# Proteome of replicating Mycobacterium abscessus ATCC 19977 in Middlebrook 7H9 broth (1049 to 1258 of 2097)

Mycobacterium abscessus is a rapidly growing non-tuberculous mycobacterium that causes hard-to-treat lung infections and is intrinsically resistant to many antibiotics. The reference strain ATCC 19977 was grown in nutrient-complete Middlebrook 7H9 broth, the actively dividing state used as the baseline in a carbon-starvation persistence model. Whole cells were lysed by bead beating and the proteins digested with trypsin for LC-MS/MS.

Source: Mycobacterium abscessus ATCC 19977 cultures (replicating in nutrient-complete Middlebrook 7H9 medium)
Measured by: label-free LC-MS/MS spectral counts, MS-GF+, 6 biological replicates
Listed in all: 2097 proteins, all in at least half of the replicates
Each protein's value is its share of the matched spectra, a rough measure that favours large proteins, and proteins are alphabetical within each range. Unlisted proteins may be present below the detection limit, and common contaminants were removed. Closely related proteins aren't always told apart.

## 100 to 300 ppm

| Gene name | Protein |
| --- | --- |
| aroK | Shikimate kinase |
| bioA | Adenosylmethionine-8-amino-7-oxononanoate aminotransferase |
| bioD | ATP-dependent dethiobiotin synthetase BioD |
| cynS | Cyanate hydratase |
| deoC | Deoxyribose-phosphate aldolase |
| egtD | Histidine N-alpha-methyltransferase |
| gatC | Aspartyl/glutamyl-tRNA(Asn/Gln) amidotransferase subunit C |
| gatD | Lipid II isoglutaminyl synthase (glutamine-hydrolyzing) subunit GatD |
| gpsA | Glycerol-3-phosphate dehydrogenase |
| hisF | Imidazole glycerol phosphate synthase subunit HisF |
| ispE | 4-diphosphocytidyl-2-C-methyl-D-erythritol kinase |
| kdpB | Potassium-transporting ATPase ATP-binding subunit |
| MAB_0007 | WXG100 family type VII secretion target |
| MAB_0035c | Probable penicillin-binding protein PbpA |
| MAB_0064c | Probable lipase LipE |
| MAB_0071c | Sulfurtransferase |
| MAB_0089c | Metal-dependent hydrolase |
| MAB_0123 | Glycerophosphoryl diester phosphodiesterase |
| MAB_0133 | Probable phosphoglycerate mutase |
| MAB_0173 | UbiA prenyltransferase family protein |
| MAB_0175 | Antigen 85-C |
| MAB_0202c | Probable glycosyl transferase |
| MAB_0203c | Probable o-antigen/lipopolysaccharide transport ATP-binding protein ABC transporter RfbE |
| MAB_0378 | Probable lipid-transfer protein Ltp1/thiolase |
| MAB_0379 | Dehydratase |
| MAB_0402 | SGNH hydrolase-type esterase domain-containing protein |
| MAB_0429 | Oligopeptide ABC transporter,ATP-binding protein |
| MAB_0435c | Transcriptional regulator |
| MAB_0491 | Probable DNA polymerase III, delta' subunit |
| MAB_0514 | Probable oxidoreductase EphD |
| MAB_0537 | 2-amino-4-hydroxy-6-hydroxymethyldihydropteridine diphosphokinase |
| MAB_0551 | Cobalt transporter subunit (CbtA) |
| MAB_0563 | Thioesterase domain-containing protein |
| MAB_0579c | Transcriptional regulator, TetR family |
| MAB_0594c | Probable acyl-CoA dehydrogenase FadE |
| MAB_0596c | Probable fatty-acid-CoA ligase FadD |
| MAB_0637c | Conserved ATPase |
| MAB_0643 | Short-chain dehydrogenase/reductase |
| MAB_0691 | Short-chain dehydrogenase/reductas |
| MAB_0705 | DoxX family protein |
| MAB_0742c | Probable thioredoxin ThiX |
| MAB_0750 | Oxidoreductase |
| MAB_0949c | Hypothetical aminotransferase |
| MAB_0982c | Acyl-CoA hydrolase/thioesterase |
| MAB_1004c | DUF3329 domain-containing protein |
| MAB_1010c | MCE family protein |
| MAB_1013 | Ribonucleases G and E |
| MAB_1027 | Bacteriophage protein |
| MAB_1037 | Probable tetrapyrrole methylase family protein |
| MAB_1061 | 34 kDa antigenic protein homolog |
| MAB_1068c | DUF1707 domain-containing protein |
| MAB_1073c | Probable acyl-CoA dehydrogenase FadE |
| MAB_1112c | Quinone oxidoreductase |
| MAB_1159 | Iron permease FTR1 |
| MAB_1160 | Deferrochelatase |
| MAB_1173c | HTH cro/C1-type domain-containing protein |
| MAB_1219 | Probable short-chain dehydrogenase/reductase |
| MAB_1240 | Possible glycosyl hydrolase |
| MAB_1260c | Probable carbon starvation protein (CstA) |
| MAB_1305 | Probable short-chain dehydrogenase/reductase |
| MAB_1331 | proline dehydrogenase |
| MAB_1346 | Glycosyltransferase 2-like domain-containing protein |
| MAB_1459c | Adenylate cyclase |
| MAB_1465 | Thioredoxin domain-containing protein |
| MAB_1466c | Possible lipoprotein peptidase LpqM |
| MAB_1526 | Short chain dehydrogenase/reductase |
| MAB_1528c | Probable oxidoreductase |
| MAB_1616 | Secreted protein |
| MAB_1630c | EfeO-type cupredoxin-like domain-containing protein |
| MAB_1655 | Probable sulfate ABC transporter, ATP-binding protein SysA |
| MAB_1842c | Catalase-related peroxidase |
| MAB_1874 | Oxidoreductase |
| MAB_1890c | Mucin |
| MAB_1906 | Pyridoxamine 5'-phosphate oxidase-related |
| MAB_1950 | Branched-chain-amino-acid aminotransferase |
| MAB_1974 | Secreted protein |
| MAB_1984 | Probable 1-acylglycerol-3-phosphate O-acyltransferase |
| MAB_2069 | Metal-dependent hydrolase |
| MAB_2091 | PNPLA domain-containing protein |
| MAB_2140 | NADH-quinone oxidoreductase |
| MAB_2190 | DUF4333 domain-containing protein |
| MAB_2226c | Conserved hypothetical transmembrane protein |
| MAB_2330 | Hypothetical purine cyclase-related protein |
| MAB_2344 | DUF4352 domain-containing protein |
| MAB_2355c | Antibiotic resistance protein MAB_2355c |
| MAB_2375 | Uncharacterized protein |
| MAB_2399 | Membrane associated protein |
| MAB_2405 | BFN domain-containing protein |
| MAB_2472c | Transcriptional regulator, MarR family |
| MAB_2513c | Anti-sigma factor RsbW |
| MAB_2579 | Glutathione peroxidase |
| MAB_2583c | Transcription regulator, AraC family |
| MAB_2629 | SnoaL-like domain-containing protein |
| MAB_2657c | Transcriptional regulator |
| MAB_2665c | inositol-phosphate phosphatase |
| MAB_2672c | nicotinate-nucleotide diphosphorylase (carboxylating) |
| MAB_2725c | DUF58 domain-containing protein |
| MAB_2755c | Glutathione synthase/ribosomal protein S6 modification enzyme |
| MAB_2757 | Probable quinone reductase Qor |
| MAB_2762 | OxpP cycle protein OpcA |
| MAB_2787c | Probable molybdenum ABC transporter, periplasmic |
| MAB_2800 | MspA protein |
| MAB_2810c | Probable Fmu protein (SUN protein) |
| MAB_2855c | Kae1-associated kinase |
| MAB_2876c | Probable GTP pyrophosphokinase |
| MAB_2916 | Peptidase M28 domain-containing protein |
| MAB_2987 | Outer membrane receptor protein |
| MAB_3014 | FAD-dependent pyridine nucleotide-disulphide oxidoreductase, similar to mercuric reductases protein |
| MAB_3109c | Riboflavin biosynthesis protein |
| MAB_3117c | Possible 4'-phosphopantetheinyl transferase |
| MAB_3173c | Histidine kinase |
| MAB_3178 | Methyltransferase domain-containing protein |
| MAB_3296 | Pyridoxamine 5'-phosphate oxidase putative domain-containing protein |
| MAB_3379 | Pyrrolo-quinoline quinone |
| MAB_3485 | histidinol-phosphatase |
| MAB_3498c | UPF0182 protein MAB_3498c |
| MAB_3527 | Transcriptional regulator, TetR family |
| MAB_3599c | Amino acid permease |
| MAB_3601c | mannose-6-phosphate isomerase |
| MAB_3604c | DUF3499 domain-containing protein |
| MAB_3605 | Exonuclease |
| MAB_3630c | PucR C-terminal helix-turn-helix domain-containing protein |
| MAB_3635c | Gluconokinase |
| MAB_3651 | Probable ATP-dependent helicase Lhr |
| MAB_3665 | Uncharacterized protein |
| MAB_3680 | Strictosidine synthase family protein |
| MAB_3722 | DUF5319 domain-containing protein |
| MAB_3739c | Alanine racemase |
| MAB_3746c | Uncharacterized protein |
| MAB_3787 | Putative S-adenosyl-L-methionine-dependent methyltransferase MAB_3787 |
| MAB_3826c | Thiolase-like protein type 1 additional C-terminal domain-containing protein |
| MAB_3838c | Ferredoxin reductase |
| MAB_3859c | Possible enoyl-CoA hydratase/isomerase |
| MAB_3882c | Glycerol-3-phosphate dehydrogenase |
| MAB_3947 | Possible oxidoreductase |
| MAB_3977c | Histidine phosphatase family protein |
| MAB_4001c | 2-nitropropane dioxygenase, NPD |
| MAB_4036 | Mce-associated membrane protein |
| MAB_4048c | histidine kinase |
| MAB_4085c | Transmembrane protein |
| MAB_4086 | Possible TetR-family transcriptional regulator |
| MAB_4103c | Probable methyltransferase |
| MAB_4109c | Methyltransferase |
| MAB_4159 | Probable acyl-CoA dehydrogenase |
| MAB_4184c | Superoxide dismutase |
| MAB_4186c | Fis family transcriptional regulator |
| MAB_4243c | Rhodanese domain-containing protein |
| MAB_4264c | Secreted protein |
| MAB_4318 | Uncharacterized protein |
| MAB_4335 | Short-chain dehydrogenase/reductase |
| MAB_4393 | Carboxyltransferase domain-containing protein |
| MAB_4411c | Transcriptional regulator, GntR family |
| MAB_4412c | Decarboxylase |
| MAB_4415 | Probable amidase |
| MAB_4417c | Probable aminotransferase |
| MAB_4424 | Polyketide cyclase / dehydrase and lipid transport |
| MAB_4465 | Tox-REase-7 domain-containing protein |
| MAB_4479 | Transcriptional regulator, TetR family |
| MAB_4496c | Luciferase-like monooxygenase |
| MAB_4521c | AI-2E family transporter |
| MAB_4522c | Possible epoxide hydrolase EphF |
| MAB_4622c | 5,10-methylenetetrahydrofolate reductase |
| MAB_4626c | Probable fatty-acid-CoA ligase FadD |
| MAB_4690c | Probable non-ribosomal peptide synthetase PstA |
| MAB_4700c | Methyltransferase domain-containing protein |
| MAB_4761 | ABC transporter ATP-binding protein |
| MAB_4762 | ABC-2 type transporter transmembrane domain-containing protein |
| MAB_4828c | Uncharacterized protein |
| MAB_4840c | Secreted protein |
| MAB_4876c | HTH cro/C1-type domain-containing protein |
| MAB_4928c | UPF0301 protein MAB_4928c |
| MAB_4935 | MutT/NUDIX family protein |
| MAB_4948c | Acetyltransferase |
| MAB_p03 | Antitoxin |
| menD | 2-succinyl-5-enolpyruvyl-6-hydroxy-3-cyclohexene-1-carboxylate synthase |
| mraZ | Transcriptional regulator MraZ |
| murC | UDP-N-acetylmuramate--L-alanine ligase |
| murG | UDP-N-acetylglucosamine--N-acetylmuramyl-(pentapeptide) pyrophosphoryl-undecaprenol N-acetylglucosamine transferase |
| pat | Aromatic amino acid aminotransferase |
| pdxH | Pyridoxine/pyridoxamine 5'-phosphate oxidase |
| proB | Glutamate 5-kinase |
| psd | Phosphatidylserine decarboxylase proenzyme |
| purN | Phosphoribosylglycinamide formyltransferase |
| recR | Recombination protein RecR |
| ribH | 6,7-dimethyl-8-ribityllumazine synthase |
| rimM | Ribosome maturation factor RimM |
| rpmG2 | Large ribosomal subunit protein bL33B |
| rpsD | Small ribosomal subunit protein uS4 |
| rsmA | Ribosomal RNA small subunit methyltransferase A |
| smpB | SsrA-binding protein |
| tatB | Sec-independent protein translocase protein TatB |
| thiE | Thiamine-phosphate synthase |
| trmB | tRNA (guanine-N(7)-)-methyltransferase |
| trpD | Anthranilate phosphoribosyltransferase |

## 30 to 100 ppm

| Symbol | Protein name |
| --- | --- |
| egtE | Probable hercynylcysteine sulfoxide lyase |
| MAB_0177 | Antigen 85-A/B/C |
| MAB_0380 | Probable short-chain dehydrogenase/reductase |
| MAB_0613 | Cytochrome P450 |
| MAB_0881 | Hypothetical tRNA/rRNA methyltransferase |
| MAB_1100c | Uncharacterized protein |
| MAB_1168 | Ppx/GppA phosphatase domain-containing protein |
| MAB_2224c | Conserved hypothetical membrane protein |
| MAB_2370 | Pseudouridine synthase |
| MAB_2648c | Transcriptional regulator, MarR family |
| MAB_3082 | S-adenosyl-L-methionine-dependent methyltransferase |
| MAB_4107c | Glycosyltransferase GtfA |
| MAB_4331c | Glyoxalase/bleomycin resistance protein |
| MAB_4539c | biotin carboxylase |
| MAB_4946 | Transcriptional regulator, TetR |
| uvrA | UvrABC system protein A |